Title: ZMO1780 (Antibiotic biosynthesis monooxygenase), Zymomonas mobilis

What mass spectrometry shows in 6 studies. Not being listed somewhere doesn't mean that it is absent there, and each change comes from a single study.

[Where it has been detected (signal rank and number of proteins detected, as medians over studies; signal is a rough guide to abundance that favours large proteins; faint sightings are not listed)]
  cultured cells: no. 380 of 1500 (6 studies, 180 to 690)

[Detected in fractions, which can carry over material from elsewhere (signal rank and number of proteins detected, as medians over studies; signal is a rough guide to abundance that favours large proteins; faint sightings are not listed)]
  cultured cells, culture medium: no. 160 of 1200 (1 study)

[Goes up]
  cellobiose-adapted growth vs glucose growth, in cell pellets of Zymomonas mobilis ZM4 expressing Caulobacter crescentus glycosyl hydrolase GH3: 3.1x (n=3)
  sucrose-adapted growth vs glucose growth, in cell pellets of Zymomonas mobilis ZM4 expressing Caulobacter crescentus glycosyl hydrolase GH3: 1.7x (n=3)
  cellobiose-adapted growth vs glucose growth, in extracellular fraction (culture supernatant) of Zymomonas mobilis ZM4 expressing Caulobacter crescentus glycosyl hydrolase GH3: 2.9x (n=3)
  sucrose-adapted growth vs glucose growth, in extracellular fraction (culture supernatant) of Zymomonas mobilis ZM4 expressing Caulobacter crescentus glycosyl hydrolase GH3: 2.6x (n=3)
  minimal vs rich medium, anaerobic, growth phase, in Zymomonas mobilis ZM4 cells grown in minimal medium with glucose vs Zymomonas mobilis ZM4 cells grown in rich medium with glucose: 1.6x (n=3)
  ammonium-limited shift to N2 fixation (2 h) vs ammonium-replete control at 2 h, in anaerobic minimal-medium cultures of Zymomonas mobilis ZM4 grown on glucose: 1.7x (n=2)
  6 h vs first sample during ammonium-limited shift to N2 fixation, in anaerobic minimal-medium cultures of Zymomonas mobilis ZM4 grown on glucose: 1.9x (n=3)
  0.1 M isobutanol vs untreated minimal medium, in Zymomonas mobilis ZM4 cultures grown anaerobically: 1.5x (n=4)
  0.15 M isobutanol vs untreated minimal medium, in Zymomonas mobilis ZM4 cultures grown anaerobically: 2.6x (n=4)